## Intracelllar PhosphoLipase A family (ipla-3) in Caenorhabditis elegans

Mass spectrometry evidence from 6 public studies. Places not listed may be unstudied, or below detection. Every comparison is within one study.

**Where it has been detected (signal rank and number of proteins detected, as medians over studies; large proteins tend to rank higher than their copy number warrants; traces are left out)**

young adult; #2800 of 5400 (1 study)
whole organism; #3400 of 4900 (2 studies, 3000 to 3700)

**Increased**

day 6 vs day 0, wild type [insoluble protein aggregates from Caenorhabditis elegans]: 2.6× (n=3)
ufd-3 mutant vs wild type [whole Caenorhabditis elegans worms]: 2.3× (n=3)

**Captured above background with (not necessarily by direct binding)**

Sip1 pull-down vs pre-immune serum control, at 37 °C [antiserum co-immunoprecipitations from lysate of mixed-stage Caenorhabditis elegans worms]: 2.9× (n=3)